== Bacillus subtilis ilvA (L-threonine dehydratase biosynthetic IlvA) ==

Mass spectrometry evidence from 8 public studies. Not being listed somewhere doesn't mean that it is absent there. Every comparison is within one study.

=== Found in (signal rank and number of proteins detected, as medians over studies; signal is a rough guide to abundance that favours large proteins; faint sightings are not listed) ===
pellicle biofilm [#240 of 2500 (1 study)]
cultured cells [#390 of 1700 (5 studies, 270 to 1300)]

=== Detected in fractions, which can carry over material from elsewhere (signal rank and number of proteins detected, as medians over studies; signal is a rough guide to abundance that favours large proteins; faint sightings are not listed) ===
cultured cells, cytosol [#210 of 1100 (1 study)]

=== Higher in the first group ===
3% ethanol (60 min) vs untreated, in Bacillus subtilis PY79 wild-type cells: 4× (n=3)
3% ethanol (60 min) vs untreated, in stressosome deletion strain, in Bacillus subtilis PY79 cells with clean deletion of rsbRA-rsbS and all other stressosome components: 4× (n=3)
3% ethanol (60 min) vs untreated, in rsbRA/rsbS stop-codon strain, in Bacillus subtilis PY79 cells with stop codons in rsbRA and rsbS and deletion of other stressosome components: 3.6× (n=3)

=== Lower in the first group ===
rsbRA and rsbS stop codons with other stressosome component deletions vs wild type, untreated, in Bacillus subtilis PY79 cells with stop codons in rsbRA and rsbS and deletion of other stressosome components vs Bacillus subtilis PY79 wild-type cells: 2.6× (n=3)
ymcA deletion vs wild type, 60 min after shift to 54 °C, in Bacillus subtilis cultures grown in LB medium at 37 °C: 2.8× (n=3)
32 h vs 8 h of biofilm growth, in pellicle biofilm of Bacillus subtilis NCIB 3610: 1.8× (n=3)